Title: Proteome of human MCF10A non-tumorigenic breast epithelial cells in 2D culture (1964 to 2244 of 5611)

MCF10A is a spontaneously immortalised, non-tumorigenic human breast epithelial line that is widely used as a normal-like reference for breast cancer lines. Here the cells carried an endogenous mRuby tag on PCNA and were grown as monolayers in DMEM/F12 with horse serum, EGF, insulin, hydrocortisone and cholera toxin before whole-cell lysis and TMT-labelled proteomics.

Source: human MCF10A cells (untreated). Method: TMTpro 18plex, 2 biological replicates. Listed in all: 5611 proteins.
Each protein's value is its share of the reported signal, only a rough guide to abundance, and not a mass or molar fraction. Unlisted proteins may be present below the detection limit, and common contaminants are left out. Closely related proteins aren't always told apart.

Gene	Accession	Share (%)
DCK	P27707	0.014
ROCK1	Q13464	0.014
COG2	Q14746	0.014
CTBP2	P56545	0.014
STUB1	Q9UNE7	0.014
STIM1	Q13586	0.014
RAB38	P57729	0.014
CDC27	P30260	0.014
SCO2	O43819	0.014
MTR	Q99707	0.014
EPB41L2	O43491	0.014
COPS8	Q99627	0.014
APOOL	Q6UXV4	0.014
MTHFD2	P13995	0.014
WAPL	Q7Z5K2	0.014
AUP1	Q9Y679	0.014
EIF2B4	Q9UI10	0.014
RBM10	P98175	0.014
RHOT2	Q8IXI1	0.014
CLPP	Q16740	0.014
NUDT2	P50583	0.014
ERLIN2	O94905	0.014
ROCK2	O75116	0.014
C2CD2	Q9Y426	0.014
PTGES	O14684	0.014
PNPO	Q9NVS9	0.014
TNS3	Q68CZ2	0.014
LYN	P07948	0.014
HEATR5B	Q9P2D3	0.014
RDH11	Q8TC12	0.014
PM20D2	Q8IYS1	0.014
MGA	Q8IWI9	0.014
RPS15	P62841	0.014
NSFL1C	Q9UNZ2	0.014
SLC7A5	Q01650	0.014
USP34	Q70CQ2	0.014
OCIAD2	Q56VL3	0.014
DDX49	Q9Y6V7	0.014
DHPS	P49366	0.014
DCPS	Q96C86	0.014
SH3PXD2B	A1X283	0.014
PALM2AKAP2	Q9Y2D5	0.014
SLC12A4	Q9UP95	0.014
VCPIP1	Q96JH7	0.014
CAMSAP3	Q9P1Y5	0.014
AFG2B	Q9BVQ7	0.014
INTS10	Q9NVR2	0.014
SLC25A19	Q9HC21	0.014
RAP1B	P61224	0.014
OSBP	P22059	0.014
FDX1	P10109	0.014
MYO19	Q96H55	0.014
KLC1	Q07866	0.014
GABARAPL2	P60520	0.014
UCHL3	P15374	0.014
PHKB	Q93100	0.014
PTPN2	P17706	0.014
RPS20	P60866	0.014
WASHC4	Q2M389	0.014
CDC73	Q6P1J9	0.014
S100A10	P60903	0.014
TBCA	O75347	0.013
PLPBP	O94903	0.013
PDXK	O00764	0.013
CDC23	Q9UJX2	0.013
UFSP2	Q9NUQ7	0.013
SGPL1	O95470	0.013
TBC1D13	Q9NVG8	0.013
CC2D1A	Q6P1N0	0.013
EIF2B3	Q9NR50	0.013
SUMF2	Q8NBJ7	0.013
RACGAP1	Q9H0H5	0.013
ALDH16A1	Q8IZ83	0.013
FAM50A	Q14320	0.013
RALGAPA1	Q6GYQ0	0.013
NANS	Q9NR45	0.013
DDX20	Q9UHI6	0.013
EXOSC5	Q9NQT4	0.013
NOL7	Q9UMY1	0.013
GNA13	Q14344	0.013
DIS3L2	Q8IYB7	0.013
NFXL1	Q6ZNB6	0.013
PELO	Q9BRX2	0.013
GALE	Q14376	0.013
PLXNB2	O15031	0.013
LGALS3BP	Q08380	0.013
HMBS	P08397	0.013
DECR2	Q9NUI1	0.013
THNSL1	Q8IYQ7	0.013
SBF1	O95248	0.013
VIPAS39	Q9H9C1	0.013
COPE	O14579	0.013
LARP4B	Q92615	0.013
IKBKB	O14920	0.013
NAA35	Q5VZE5	0.013
MON1B	Q7L1V2	0.013
SEPHS1	P49903	0.013
CORO7	P57737	0.013
C2CD5	Q86YS7	0.013
ZCCHC3	Q9NUD5	0.013
WFS1	O76024	0.013
ZC3H14	Q6PJT7	0.013
HLTF	Q14527	0.013
MSH3	P20585	0.013
ATP6V0A1	Q93050	0.013
PPP1R13L	Q8WUF5	0.013
ADPGK	Q9BRR6	0.013
FAM91A1	Q658Y4	0.013
ZZEF1	O43149	0.013
RXRA	P19793	0.013
ALG1	Q9BT22	0.013
RNF40	O75150	0.013
CBX3	Q13185	0.013
ESPL1	Q14674	0.013
USP39	Q53GS9	0.013
DHRS3	O75911	0.013
VPS13A	Q96RL7	0.013
DYNC1LI2	O43237	0.013
GSDME	O60443	0.013
MSI2	Q96DH6	0.013
ALOX15B	O15296	0.013
TMTC3	Q6ZXV5	0.013
RAC1	P63000	0.013
RPL22	P35268	0.013
RPRD1A	Q96P16	0.013
STK10	O94804	0.013
GTF2F2	P13984	0.013
SMC6	Q96SB8	0.013
DCTD	P32321	0.013
RCOR1	Q9UKL0	0.013
S100A6	P06703	0.013
ANAPC5	Q9UJX4	0.013
MCCC1	Q96RQ3	0.013
MED17	Q9NVC6	0.013
PRMT3	O60678	0.013
DOP1B	Q9Y3R5	0.013
TPM4	P67936	0.013
GFPT2	O94808	0.013
TRIO	O75962	0.013
RAI14	Q9P0K7	0.013
MOB1B	Q7L9L4	0.013
SNRPE	P62304	0.013
MRPL49	Q13405	0.013
UBE4A	Q14139	0.013
USP19	O94966	0.013
XPNPEP3	Q9NQH7	0.013
RIOX2	Q8IUF8	0.013
DLG5	Q8TDM6	0.013
CCZ1B	P86790	0.013
EXOSC6	Q5RKV6	0.013
SLC20A1	Q8WUM9	0.013
EVPL	Q92817	0.013
HDAC2	Q92769	0.013
DNAJC7	Q99615	0.013
PIGT	Q969N2	0.013
ARHGAP5	Q13017	0.013
NDUFAF4	Q9P032	0.013
VRK1	Q99986	0.013
SYAP1	Q96A49	0.013
BPTF	Q12830	0.013
SMPD4	Q9NXE4	0.013
MAP3K4	Q9Y6R4	0.013
CDK2	P24941	0.013
PDLIM7	Q9NR12	0.013
DCAF13	Q9NV06	0.013
TMEM214	Q6NUQ4	0.013
KPNA4	O00629	0.013
DIAPH3	Q9NSV4	0.013
TMX2	Q9Y320	0.013
CTTN	Q14247	0.013
TNFAIP2	Q03169	0.013
DPY19L1	Q2PZI1	0.013
RRP8	O43159	0.013
HSD17B8	Q92506	0.013
INTS4	Q96HW7	0.013
STMN1	P16949	0.013
HTATSF1	O43719	0.013
NCAPG2	Q86XI2	0.013
COMMD5	Q9GZQ3	0.013
SRSF11	Q05519	0.013
QRSL1	Q9H0R6	0.013
SEC24B	O95487	0.013
PDCL3	Q9H2J4	0.013
RAB4A	P20338	0.013
TSN	Q15631	0.013
PEX14	O75381	0.013
SURF4	O15260	0.013
CARS2	Q9HA77	0.013
UBQLN1	Q9UMX0	0.013
CWC22	Q9HCG8	0.013
MCTS1	Q9ULC4	0.013
PPT1	P50897	0.013
GUSB	P08236	0.013
NDUFA4	O00483	0.013
MRPL48	Q96GC5	0.013
WDR33	Q9C0J8	0.013
NDUFA13	Q9P0J0	0.013
SLC16A7	O60669	0.013
ARL2	P36404	0.013
MRPL20	Q9BYC9	0.013
CPSF7	Q8N684	0.013
EFHD2	Q96C19	0.013
ARHGEF7	Q14155	0.013
VPS13B	Q7Z7G8	0.013
RUFY2	Q8WXA3	0.013
PEX1	O43933	0.013
FARP1	Q9Y4F1	0.013
RHOT1	Q8IXI2	0.013
CDKN2AIP	Q9NXV6	0.013
RABGGTB	P53611	0.013
SCFD2	Q8WU76	0.013
ALDOC	P09972	0.013
TSC2	P49815	0.013
PAFAH1B2	P68402	0.013
TTF2	Q9UNY4	0.013
LAMC1	P11047	0.013
ERMP1	Q7Z2K6	0.013
NCDN	Q9UBB6	0.013
PPP4R2	Q9NY27	0.013
UHRF1	Q96T88	0.013
CHD1	O14646	0.013
ELOB	Q15370	0.013
PHF5A	Q7RTV0	0.013
CHUK	O15111	0.013
EXOC6B	Q9Y2D4	0.013
THEM6	Q8WUY1	0.013
ENAH	Q8N8S7	0.013
DRAP1	Q14919	0.013
NACA	Q13765	0.013
STRIP1	Q5VSL9	0.012
XDH	P47989	0.012
JPT2	Q9H910	0.012
PTPRF	P10586	0.012
PYCR2	Q96C36	0.012
U2AF1	Q01081	0.012
TMEM201	Q5SNT2	0.012
RCN2	Q14257	0.012
ATP9A	O75110	0.012
SOAT1	P35610	0.012
MEPCE	Q7L2J0	0.012
PHC2	Q8IXK0	0.012
IPO8	O15397	0.012
DBR1	Q9UK59	0.012
ARPC3	O15145	0.012
GTF2F1	P35269	0.012
DNAJC3	Q13217	0.012
TASOR	Q9UK61	0.012
BAG2	O95816	0.012
VPS45	Q9NRW7	0.012
EXOC3	O60645	0.012
CAPZA2	P47755	0.012
ARHGAP29	Q52LW3	0.012
NTMT1	Q9BV86	0.012
MRPL46	Q9H2W6	0.012
FTO	Q9C0B1	0.012
RNF14	Q9UBS8	0.012
PSPC1	Q8WXF1	0.012
MOSPD2	Q8NHP6	0.012
ARMC1	Q9NVT9	0.012
AKAP8	O43823	0.012
MTERF4	Q7Z6M4	0.012
SPCS3	P61009	0.012
MRPS6	P82932	0.012
SMG5	Q9UPR3	0.012
FAM98B	Q52LJ0	0.012
HMGB2	P26583	0.012
CFDP1	Q9UEE9	0.012
KLHDC4	Q8TBB5	0.012
PGM3	O95394	0.012
DOCK1	Q14185	0.012
KPNA6	O60684	0.012
UBE4B	O95155	0.012
TTK	P33981	0.012
COQ9	O75208	0.012
HSD17B11	Q8NBQ5	0.012
MYL12B	O14950	0.012
SEC13	P55735	0.012
NSD2	O96028	0.012
ECI1	P42126	0.012
BCKDHB	P21953	0.012
ACYP1	P07311	0.012